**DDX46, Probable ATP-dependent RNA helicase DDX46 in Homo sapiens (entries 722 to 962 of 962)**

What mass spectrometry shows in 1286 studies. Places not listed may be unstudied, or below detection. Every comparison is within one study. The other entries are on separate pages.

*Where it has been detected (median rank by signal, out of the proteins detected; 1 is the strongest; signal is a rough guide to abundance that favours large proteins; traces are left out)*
  anterior lens capsule | #3000 of 5500 (1 study)
  intracellular in epithelial cells (Pseudomonas aeruginosa with Homo sapiens) | #2700 of 4200 (1 study)
  subcutaneous adipose tissue | #2900 of 4800 (2 studies, 2600 to 3200)
  iPSC-derived midbrain dopaminergic neurons | #3400 of 6800 (2 studies, 3300 to 3600)
  myocardium | #3500 of 6000 (1 study)
  entorhinal cortex | #3300 of 4800 (1 study)
  2-cell embryo | #4000 of 6100 (1 study)

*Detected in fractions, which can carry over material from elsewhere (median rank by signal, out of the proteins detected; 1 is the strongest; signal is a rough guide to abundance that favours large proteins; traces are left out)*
  KU812 cells, RNA-binding proteome | #38 of 1400 (1 study)
  HL-60 cells, nucleus | #40 of 1300 (1 study)
  Huh7 cells, cytoplasm | #100 of 5700 (1 study)
  fibroblasts, nucleus (Homo sapiens with Murine respirovirus) | #160 of 6600 (1 study)
  fibroblasts, nucleus | #170 of 6600 (1 study)
  Huh7 cells, nucleus | #140 of 4200 (1 study)
  K562 cells, NP-40-soluble fraction | #170 of 5400 (1 study)
  KE-37 cells, centrosomes | #140 of 3000 (1 study)
  plasma cells, cell surface | #150 of 3500 (1 study)
  RPE1 cells, chromatin | #180 of 4600 (1 study)
  HEK293 cells, chromatin | #200 of 4500 (1 study)
  U2OS cells, SDS-insoluble fraction | #94 of 1000 (1 study)
  Jurkat cells, nucleus | #160 of 1900 (1 study)
  HEK293 cells, soluble fraction | #250 of 4300 (1 study)
  KBM-7 cells, chromatin | #240 of 3200 (1 study)
  T128 cells, cell surface | #230 of 2800 (1 study)
  HEK293F cells, nucleus | #320 of 5100 (1 study)
  HF-TERT fibroblasts, cell surface (Homo sapiens with human cytomegalovirus) | #190 of 1700 (1 study)
  REH cells, nucleus | #180 of 1400 (1 study)
  HEK293 cells, exported nanoparticle-condensate complexes | #240 of 2500 (1 study)
  HEK293T cells, gel filtration complex fractions | #190 of 1500 (1 study)
  SU-DHL-5 cells, chromatin | #320 of 3400 (1 study)
  blood plasma, depleted of abundant proteins | #280 of 2200 (3 studies, 230 to 500)
  U2OS cells, microtubule-enriched residue | #320 of 2800 (1 study)
  BEAS-2B cells, nucleus | #370 of 3600 (1 study)
  NCI-H358 cells in decellularized lung scaffold, extracellular matrix extract (Homo sapiens with Rattus norvegicus) | #330 of 3000 (1 study)
  HAP1 cells, nucleus | #320 of 2400 (1 study)
  HEK293 cells, cytosol | #390 of 3500 (1 study)
  RPE1 cells, DNA-protein cross-links | #310 of 2200 (1 study)
  HCT116 cells, nucleus | #380 of 3100 (4 studies, 31 to 760)
  U2OS cells, nucleus | #360 of 2300 (2 studies, 330 to 380)
  HEK293 cells, nucleoplasm | #430 of 3400 (1 study)
  SH-SY5Y cells, cell surface | #380 of 2300 (1 study)
  MDA-MB-231 cells, extracellular vesicles | #400 of 2000 (1 study)
  HCT116 cells, cytoplasm | #500 of 3200 (1 study)
  ASC52telo cells, extracellular vesicles | #540 of 3700 (1 study)
  L363 cells, cell surface | #480 of 3000 (1 study)
  BLaER1 cells, chromatin | #620 of 4800 (1 study)
  HEK293T cells, microsomes | #720 of 6400 (1 study)
  virions (Zaire ebolavirus with Homo sapiens) | #530 of 3300 (1 study)
  MCF7 cells, extracellular vesicles | #470 of 2600 (1 study)
  kidney organoids, cellular fraction | #590 of 4100 (1 study)
  HBEC34-KT cells, culture medium | #660 of 5000 (1 study)
  A549 cells, nucleus | #370 of 1500 (1 study)
  H1299 cells, nuclear inclusions | #550 of 3300 (1 study)
  Jurkat cells, extracellular vesicles | #610 of 4100 (2 studies, 480 to 740)
  PC-3 cells, membranes | #660 of 4600 (1 study)
  kidney organoids, extracellular matrix | #590 of 3500 (1 study)
  engineered vascular tissue, ECM-enriched extract (guanidine) | #880 of 7800 (1 study)
  MDA-MB-231 cells, nucleus | #720 of 4600 (1 study)
  brain microvessels, microvessels | #450 of 1600 (1 study)
  rhabdomyosarcoma cells, membranes | #740 of 4500 (1 study)
  HD-MB03 cells, nucleus | #520 of 2200 (1 study)
  Man-13 embryonic stem cells, culture medium | #550 of 2300 (1 study)
  U2OS cells, chromatin | #710 of 3600 (2 studies, 520 to 900)
  C-33 A cells, cytoplasm | #580 of 2300 (1 study)
  cerebral cortex, sarkosyl-insoluble fraction | #540 of 1800 (1 study)
  HEK293 cells, Sarkosyl-soluble fraction | #730 of 3300 (1 study)
  fetal cortex cerebroids, soluble ECM fraction | #680 of 2800 (1 study)
  HCT116 cells, membranes | #640 of 2400 (1 study)
  naive pluripotent stem cells, chromatin | #990 of 5600 (1 study)
  ARH-77 cells, cell surface | #660 of 2500 (1 study)
  fibroblasts, organelles | #1100 of 6700 (1 study)
  LNCaP cells, extracellular vesicles | #840 of 3800 (1 study)
  RPMI 8226 cells, cell surface | #710 of 2600 (2 studies, 490 to 940)
  iPSC-derived cortical neurons, insoluble fraction | #810 of 3200 (1 study)
  HEK293T cells, extracellular vesicles | #930 of 4200 (1 study)
  BV-173 cells, cell surface | #740 of 2500 (1 study)
  LAPC-4 cells, extracellular vesicles | #1100 of 5600 (1 study)
  KM12L4a cells, culture medium | #810 of 2700 (1 study)
  fibroblasts, organelles (Homo sapiens with Murine respirovirus) | #1300 of 6700 (1 study)
  16HBE14o- cells, microvesicles | #960 of 3800 (1 study)
  PC-3 cells, extracellular vesicles | #980 of 3600 (1 study)
  fibroblasts, cytosol | #1300 of 6100 (1 study)
  fibroblasts, cytosol (Homo sapiens with Murine respirovirus) | #1300 of 5900 (1 study)
  IMR-90 cells, insoluble fraction | #1500 of 7300 (1 study)
  cerebral cortex, microvessels | #1400 of 6100 (1 study)
  HEK293 cells, mitochondria | #1500 of 7000 (2 studies, 1000 to 2000)
  metastatic melanoma tissue, extracellular vesicles | #1400 of 6000 (1 study)
  foreskin fibroblasts, nucleus | #1300 of 4500 (1 study)
  engineered vascular tissue, soluble extract | #1700 of 8100 (1 study)
  A549 cells, early endosomes (Homo sapiens with Influenza A virus) | #1700 of 7400 (1 study)
  A549 cells, late endosomes (Homo sapiens with Influenza A virus) | #2000 of 7200 (1 study)
  angular gyrus, sarkosyl-insoluble fraction | #2100 of 7500 (1 study)
  glioblastoma cells, mitochondria-associated membranes | #2100 of 7500 (1 study)

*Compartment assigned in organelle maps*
  nucleus | U2OS cells, NCI-H1568 cells, NCI-H1975 cells, NCI-H2009 cells, NCI-H727 cells, liver, HEK293 cells, SGBS adipocytes, SGBS preadipocytes, THP-1 cells, CFBE41o- cells

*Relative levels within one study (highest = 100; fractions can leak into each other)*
  HCC2157 cells 100, HCC1599 cells 53, HCC1937 cells 43, MDA-MB-453 cells 40, down to MDA-MB-231 cells 31
  THP-1 cells 100, PLB-985 cells 86, SIG-M5 cells 82, HEL92.1.7 cells 81, down to KG-1a cells 47
  2102Ep cells 100, embryonic stem cells 84, foreskin fibroblasts 32
  PNT2 cells membranes 100, Caco-2 cells membranes 36
  fractions of trophectoderm stem cells: whole 100
  stromal vascular fraction 100, white adipose tissue 43, adipocytes 37
  HCT116 cells 100, HEK293T cells 69, RPE1 cells 47, U2OS cells 44
  Panc 10.05 cells 100, HPAC cells 73, SW1990 cells 59, AsPC-1 cells 55, down to PANC-1 cells 48
  GIN8 cells 100, GIN28 cells 92, GIN31 cells 64, astrocytes 35
  PANC-1 cells 100, PANC-1 and stellate cell co-culture 81, pancreatic stellate cells 7
  fractions of HEK293T cells: whole 100, microsomes 64, REEP5-positive ER membrane vesicles 48
  fractions of HEK293T cells: whole 100, SEC61b-positive ER membrane vesicles 52, microsomes 50
  fractions of MDA-MB-231 cells: small extracellular vesicles 100, large extracellular vesicles 34, blebbisomes 33, motile vesicles 16

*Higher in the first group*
  actinomycin D + nutlin-3a vs untreated — human A549 lung carcinoma cells (lysate) — 1.9x (n=3)
  3D culture vs 2D adherent culture, control shGFP cells — human A673 Ewing sarcoma cells — 1.3x (n=3)
  triple-negative breast tumor vs matched adjacent non-tumor tissue — surgically resected breast tissue from patients with triple-negative breast cancer — 1.9x (n=9)
  colon tumour vs non-tumour mucosa — extracellular vesicles isolated from the interstitium of human colon tissue — 2.9x (n=10)
  primary colorectal cancer tumour vs normal colon tissue — formalin-fixed paraffin-embedded tissue from colorectal cancer patients — 1.6x (n=16)
  invasive carcinoma vs FOXJ1-negative epithelium — laser-microdissected epithelial cells from human fallopian tube lesions and high-grade serous carcinoma — 1.6x (n=6)
  heat shock vs control — crude chromatin fraction of human HEK293 cells — 1.6x (n=3)
  heat shock followed by recovery vs control — crude chromatin fraction of human HEK293 cells — 1.5x (n=3)
  NDUFB10 knockout vs wild type — human HEK293T cells — 1.6x (n=3)
  HNF4A DNA-binding domain deletion vs wild type, at day 9 — hepatic progenitor cells (day 9 of differentiation) derived from human embryonic stem cells — 2x (n=4)
  Ngn2-induced neurons (18 days) vs hiPSCs — human hiPSC-derived Ngn2-induced neurons vs human hiPSCs — 1.6x (n=2)
  iPSC 201B7 vs parental dermal fibroblasts — human induced pluripotent stem cells 201B7 vs human dermal fibroblasts HDF1388 in culture — 3.2x (n=3)
  JC polyomavirus infection (day 14) vs mock infection — small extracellular vesicles from the supernatant of human iPSC-derived astrocytes — 16x (n=4)
  day 3 vs day 0 of doxycycline-induced NGN3 differentiation — human NGN3-inducible iPSC-derived neurons (NGN3m line) differentiated in culture — 1.6x (n=3)
  chronic BRAF-inhibitor resistant vs parental, both DMSO-treated — human K029A melanoma cells — 1.3x (n=3)
  hepatocellular carcinoma tumor vs adjacent non-tumor tissue — liver tissue from patients with hepatocellular carcinoma — 2.9x (n=124)
  lymphocyte-rich hepatocellular carcinoma vs adjacent normal tissue — formalin-fixed paraffin-embedded liver tissue from patients with hepatocellular carcinoma — 1.7x (n=13)
  hepatocellular carcinoma tumor vs adjacent non-tumorous liver — immune cell-depleted cell pellets (tumor, hepatocyte and stromal cells) from liver tissue of patients with hepatocellular carcinoma — 1.7x (n=29)
  WEHI-092 (6 h) vs DMSO — human MDA-MB-231 breast cancer cells — 1.7x (n=5)
  100 nM crenolanib vs DMSO control — extracellular vesicles secreted by human MOLM-14 acute myeloid leukemia cells — 1.8x (n=3)
  10 nM crenolanib plus 50 nM HPI-1 vs DMSO control — extracellular vesicles secreted by human MOLM-14 acute myeloid leukemia cells — 1.6x (n=3)
  acinar cell carcinoma vs normal — formalin-fixed paraffin-embedded pancreas tissue from people — 1.9x (n=9)
  pancreatoblastoma vs normal — formalin-fixed paraffin-embedded pancreas tissue from people — 2.1x (n=9)
  pancreatic ductal adenocarcinoma vs normal — formalin-fixed paraffin-embedded pancreas tissue from people — 1.7x (n=9)
  7 days after wounding vs 1 day after wounding — full-thickness skin biopsies from leg wounds of healthy older adults — 1.4x (n=14)
  TNF plus cycloheximide (24 h) vs before treatment — culture supernatant of human THP-1 cells — 4.4x (n=4)
  32 °C vs 37 °C in non-silencing control cells — human U-2 OS osteosarcoma cells — 1.6x (n=4)

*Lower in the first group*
  22Rv1 prostate cancer cells vs benign RWPE-1 cells, both in MEM — human 22Rv1 prostate cancer cells vs human RWPE-1 benign prostate epithelial cells — 1.6x (n=3)
  day 25 vs day 0 of differentiation — human cerebral organoids derived from stem cells — 1.4x (n=4)
  day 120 vs day 0 of differentiation — human cerebral organoids derived from stem cells — 1.3x (n=4)
  cortical organoids (IDMA medium) vs undifferentiated iPSCs — 10-week cortical organoids differentiated from human induced pluripotent stem cells vs human induced pluripotent stem cells (UCLiOO017-A-1 line) — 1.7x (n=3)
  cortical organoids (BrainPhys medium) vs undifferentiated iPSCs — 10-week cortical organoids differentiated from human induced pluripotent stem cells vs human induced pluripotent stem cells (UCLiOO017-A-1 line) — 3.3x (n=3)
  cysteine-free medium vs complete medium (24 h) — human HEK293T cells — 1.9x (n=4)
  HNF4A DNA-binding domain deletion vs wild type, at day 16 — immature hepatocytes (day 16 of differentiation) derived from human embryonic stem cells — quantified only in Day 16 WT (n=4)
  Torin2 (24 h) vs DMSO — human HMC3 microglial cells — 1.5x (n=3)
  ionizing radiation-induced senescence vs proliferating cells — human hTERT RPE-1 retinal pigment epithelial cells — 1.9x (n=4)
  SARS-CoV infection (24 h) vs mock — human Huh7 hepatoma cells — 1.6x (n=3)
  SARS-CoV infection (48 h) vs mock — human Huh7 hepatoma cells — 1.4x (n=3)
  induced hepatocytes vs iPSCs, both control — induced hepatocytes differentiated from human iPSCs in culture vs human induced pluripotent stem cells — 1.5x (n=5)
  day 1 vs day 0 of neuronal differentiation — H9 human embryonic stem cells differentiating into induced neurons by NGN2 induction — 1.7x (n=2)
  day 2 vs day 0 of neuronal differentiation — H9 human embryonic stem cells differentiating into induced neurons by NGN2 induction — 1.6x (n=2)
  day 4 vs day 0 of neuronal differentiation — H9 human embryonic stem cells differentiating into induced neurons by NGN2 induction — 1.4x (n=2)
  day 6 vs day 0 of neuronal differentiation — H9 human embryonic stem cells differentiating into induced neurons by NGN2 induction — 1.5x (n=2); this study has 3 more such comparisons
  day 7 of neuronal induction vs undifferentiated iPSCs — human iPSC-derived cells carrying doxycycline-inducible NGN2, cultured feeder-free — 1.5x (n=3)
  day 14 of neuronal induction vs undifferentiated iPSCs — human iPSC-derived cells carrying doxycycline-inducible NGN2, cultured feeder-free — 1.6x (n=3)
  day 60 vs day 5 of maturation, wild type — human iPSC-derived cardiomyocytes — 3.3x (n=3)
  day 60 vs day 5 of maturation, cTnC D65A mutant — human iPSC-derived cardiomyocytes — 2.1x (n=3)
  day 17 of differentiation vs day 0 — human induced pluripotent stem cells differentiated into keratinocytes in culture — 1.5x (n=5)
  day 10 of neuronal differentiation vs undifferentiated iPSCs — human KOLF2.1J iPSCs differentiated into neurons in culture — 1.7x (n=5)
  day 14 of neuronal differentiation vs undifferentiated iPSCs — human KOLF2.1J iPSCs differentiated into neurons in culture — 2.4x (n=5)
  day 21 of neuronal differentiation vs undifferentiated iPSCs — human KOLF2.1J iPSCs differentiated into neurons in culture — 2.4x (n=5)
  day 28 of neuronal differentiation vs undifferentiated iPSCs — human KOLF2.1J iPSCs differentiated into neurons in culture — 2.2x (n=5)
  day 5 vs day 3 of doxycycline-induced NGN3 differentiation — human NGN3-inducible iPSC-derived neurons (NGN3m line) differentiated in culture — 2.1x (n=3)
  day 11 of differentiation vs day 0 iPSCs — human Ff-I01 iPSCs differentiated into hepatocyte-like cells in 2D culture — 1.4x (n=3)
  day 13 of differentiation vs day 0 iPSCs — human Ff-I01 iPSCs differentiated into hepatocyte-like cells in 2D culture — 1.9x (n=3)
  day 17 of differentiation vs day 0 iPSCs — human Ff-I01 iPSCs differentiated into hepatocyte-like cells in 2D culture — 2.3x (n=2)
  day 21 of differentiation vs day 0 iPSCs — human Ff-I01 iPSCs differentiated into hepatocyte-like cells in 2D culture — 2.2x (n=3)
  heat shock (0 h recovery) vs mock shock — NP-40-soluble proteins of human K562 cells — 1.4x (n=3)
  heat shock (1 h recovery) vs mock shock — NP-40-soluble proteins of human K562 cells — 1.4x (n=3)
  heat shock (2 h recovery) vs mock shock — NP-40-soluble proteins of human K562 cells — 1.4x (n=3)
  heat shock (3 h recovery) vs mock shock — NP-40-soluble proteins of human K562 cells — 1.4x (n=3)
  MYLIP knockdown vs non-targeting control — lysosomes isolated by Lyso-IP from human K562 CRISPRi cells (total lysosomal extract) — 1.4x (n=3)
  ATP6V1E1 knockdown vs non-targeting control — lysosomes isolated by Lyso-IP from human K562 CRISPRi cells (total lysosomal extract) — 2.6x (n=3)
  RUNX1 depletion vs control — RNA-crosslinked protein interphase (OOPS) from human KU812 cells — 1.7x (n=3)
  day 15 of differentiation vs day 0, wild type — human LUHMES cells differentiated towards neurons in culture — 1.8x (n=3)
  PLXNB2 siRNA knockdown vs control siRNA, both as clusters — human MDA-MB-231 breast cancer cells — 1.5x (n=3)
  palbociclib (7 days) vs DMSO, in serum-containing medium — human MDA-MB-231 breast cancer cells — 2x (n=2)
  palbociclib (7 days) vs DMSO, serum-free medium for the last 24 h — human MDA-MB-231 breast cancer cells — 1.8x (n=3)
  palbociclib (7 days) vs DMSO — serum-free culture medium of human MDA-MB-231 breast cancer cells — 1.3x (n=3)
  TR-57 (150 nM, 48 h) vs DMSO vehicle — human MDA-MB-231 triple-negative breast cancer cells — 1.6x (n=11)
  wheldone (1 µM, 24 h) vs DMSO — human OVCAR3 ovarian cancer cells — 1.5x (n=3)
  PC3 prostate cancer cells vs benign RWPE-1 cells, both in MEM — human PC3 prostate cancer cells vs human RWPE-1 benign prostate epithelial cells — 2.7x (n=3)
  day 8 vs day 0 of neuronal induction, 2D culture — human ReNcell neural stem cells differentiated into neurons — 1.4x (n=2)
  day 18 vs day 0 of neuronal induction, 2D culture — human ReNcell neural stem cells differentiated into neurons — 1.7x (n=2)
  retinoic acid (7 days) vs vehicle — human SH-SY5Y neuroblastoma cells — 1.9x (n=3)
  FT671 vs DMSO, undifferentiated — human SH-SY5Y neuroblastoma cells — 1.5x (n=3)
  retinoic acid in 10% FBS for 6 days vs undifferentiated — human SH-SY5Y neuroblastoma cells — 2x (n=3)
  retinoic acid in 3% FBS for 6 days vs undifferentiated — human SH-SY5Y neuroblastoma cells — 1.7x (n=3)
  SW620 vs SW480 cells — human SW620 colorectal adenocarcinoma cells vs human SW480 colorectal adenocarcinoma cells — 1.4x (n=3)
  aging vs control — human WI-38 fibroblast cells — 1.8x

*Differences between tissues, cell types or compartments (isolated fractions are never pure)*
  embryonal carcinoma cells vs foreskin fibroblasts — Homo sapiens — 3.3x higher (n=3)
  primary adipocytes vs stromal vascular fraction — Homo sapiens — 2.7x lower (n=7)
  nucleus vs cytosol, resting cells — Homo sapiens CD4+ T cells — 2.7x higher (n=3)
  membrane/organelle fraction vs cytosol, resting cells — Homo sapiens CD4+ T cells — 2.4x higher (n=3)
  nucleus vs cytoplasm in mock-infected cells — Homo sapiens cultured cells — 3.2x higher (n=4)
  embryonic stem cells vs foreskin fibroblasts — Homo sapiens — 2.6x higher (n=3)
  fibroblastic foci vs IPF alveoli — laser-capture microdissected formalin-fixed lung tissue from humans — 2.9x higher (n=12)
  fibroblasts vs iPSCs — Homo sapiens — 1.3x lower (n=3)
  foreskin fibroblasts vs H9 embryonic stem cells — Homo sapiens — 1.4x lower (n=3)
  foreskin fibroblasts vs HS980 embryonic stem cells — Homo sapiens — 1.5x lower (n=3)
  nuclear vs cytoplasmic fraction, mock-infected — Homo sapiens foreskin fibroblasts — 3.5x higher (n=3)
  nuclear fraction vs cytoplasmic fraction — Homo sapiens HEK293F cells — 9.2x higher (n=4)
  microsomes vs cell lysate — human HEK293T cells expressing cleavable epitope-tagged REEP5 — 1.7x lower (n=3)
  microsomes vs cell lysate — human HEK293T cells expressing cleavable epitope-tagged SEC61b — 2.1x lower (n=3)
  HT-29 cells vs iPSCs — Homo sapiens — 1.5x higher (n=3)
  HUVECs vs iPSCs — Homo sapiens — 1.9x lower (n=3)
  neurites vs somata, wild-type ZNF804A — Homo sapiens iPSC-derived cortical neurons — 2.3x lower (n=5)
  CD44-negative GLAST-negative oligodendrocyte-like cells vs CD44-positive GLAST-positive astrocyte-like cells — sorted cells of the IDH1-mutant astrocytoma-derived line LGG275 after growth factor withdrawal — 1.9x higher (n=3)
  liver sinusoidal endothelial cells vs hepatocytes — Homo sapiens — 1.9x higher (n=3)
  MoVes vs small EVs — extracellular vesicles from human MDA-MB-231 breast cancer cells — 5.9x lower (n=3)
  stroma vs tumor epithelium — Homo sapiens — 2.6x lower (n=15)
  RKO cells vs iPSCs — Homo sapiens — 1.5x higher (n=3)
  small membrane-bound remnants vs cell lysate — human SW480 colorectal cancer cells — quantified only in SW480 lysate (n=3)
  small membrane-bound remnants vs cell lysate — human SW620 colorectal cancer cells — quantified only in SW620 lysate (n=3)
  extruded nanovesicles vs whole cell lysate — Homo sapiens trophectoderm stem cells — 3.7x lower (n=5)
  whole adipose tissue vs stromal vascular fraction — Homo sapiens — 2.3x lower (n=7)

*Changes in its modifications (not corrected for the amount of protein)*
  K255 acetylation (Q7L014): MS-275 (3 µM, 24 h) vs untreated — human HAP1 cells — 1.4x lower (n=3)
  K776 acetylation (Q7L014): MS-275 (3 µM, 6 h) vs untreated — human HAP1 cells — 1.3x lower (n=3)
  K776 acetylation (Q7L014): MS-275 (3 µM, 24 h) vs untreated — human HAP1 cells — 1.7x lower (n=3)
  K848 acetylation (Q7L014): MS-275 (3 µM, 24 h) vs untreated — human HAP1 cells — 1.3x lower (n=3)
  K903 acetylation (Q7L014): MS-275 (3 µM, 24 h) vs untreated — human HAP1 cells — 1.4x lower (n=3)
  S102 phosphorylation (Q7L014): okadaic acid vs untreated — human retinal pigment epithelial cells — 1.5x lower (n=3)
  S104 phosphorylation (Q7L014): okadaic acid vs untreated — human retinal pigment epithelial cells — 1.5x lower (n=3)
  S104 phosphorylation (Q7L014): 1 day vs 0 min of differentiation — human pluripotent stem cells differentiating into cerebral organoids — 1.4x lower (n=4)
  S105 phosphorylation (Q7L014): okadaic acid vs untreated — human retinal pigment epithelial cells — 1.5x lower (n=3)
  S106 phosphorylation (Q7L014): okadaic acid vs untreated — human retinal pigment epithelial cells — 1.5x lower (n=3)
  S106 phosphorylation (Q7L014): 1 day vs 0 min of differentiation — human pluripotent stem cells differentiating into cerebral organoids — 1.7x lower (n=4)
  S199 phosphorylation (Q7L014): 30 min anti-IgM stimulation vs unstimulated, both with DMSO solvent — human BL-2 Burkitt lymphoma cells — 2.2x higher (n=2)
  S199 phosphorylation (Q7L014): tamoxifen-resistant (TAMR) vs parental, both serum-starved and unstimulated — human MCF7 breast cancer cells — 16x higher (n=3)
  S199 phosphorylation (Q7L014): MRTX1257 (24 h) vs DMSO — human MIA PaCa-2 pancreatic cancer cells — 1.9x higher (n=4)
  S199 phosphorylation (Q7L014): vvDD-IL2 vaccinia virus infection vs mock — human PANC-1 pancreatic carcinoma cells — 1.5x higher (n=4)
  S24 and/or S26 phosphorylation (Q7L014): activation for 18 h vs unstimulated — human Jurkat T cells — 4.9x lower (n=3)
  S277 phosphorylation (Q7L014): 30 min anti-IgM stimulation vs unstimulated, both with DMSO solvent — human BL-2 Burkitt lymphoma cells — 1.3x lower (n=2)
  S804 phosphorylation (Q7L014): cisplatin for 24 h vs untreated, V5 control cells — human OVCAR5 ovarian cancer cells — 2.4x lower (n=4)
  S804 phosphorylation (Q7L014): cisplatin for 24 h vs untreated, V5-CT45 cells — human OVCAR5 ovarian cancer cells — 2x lower (n=4)
  S804 phosphorylation (Q7L014): okadaic acid vs untreated — human retinal pigment epithelial cells — 1.5x lower (n=3)
  S804 phosphorylation (Q7L014): 2 µM rosiglitazone vs solvent control — differentiated human SGBS adipocytes at day 12 — 2.2x higher (n=4)
  S804 phosphorylation (Q7L014): SCF (30 min) vs untreated — human skin-derived mast cells cultured from skin — quantified only in SCF 30 min (n=3)
  S804 phosphorylation (Q7L014): SCF (30 min) vs untreated — human skin-derived mast cells cultured from foreskin tissue — quantified only in SCF 30 min (n=3)
  S804 phosphorylation (Q7L014): LB-100 (4 µM, 12 h) vs untreated — human SW-480 colorectal adenocarcinoma cells — 13x lower (n=4)
  S928 phosphorylation (Q7L014): MRTX1257 (24 h) vs DMSO — human MIA PaCa-2 pancreatic cancer cells — 1.9x lower (n=4)
  S928 phosphorylation (Q7L014): copanlisib plus subasumstat (24 h) vs vehicle control (24 h) — human pancreatic ductal adenocarcinoma cells — 2.5x lower (n=3)
  S928 phosphorylation (Q7L014): 4 days vs 0 min of differentiation — human pluripotent stem cells differentiating into cerebral organoids — 1.8x lower (n=4)
  S928 phosphorylation (Q7L014): 8 days vs 0 min of differentiation — human pluripotent stem cells differentiating into cerebral organoids — 1.9x lower (n=4)
  S928 phosphorylation (Q7L014): MRTX1257 (24 h) vs DMSO — human SW837 colorectal cancer cells — 1.4x lower (n=4)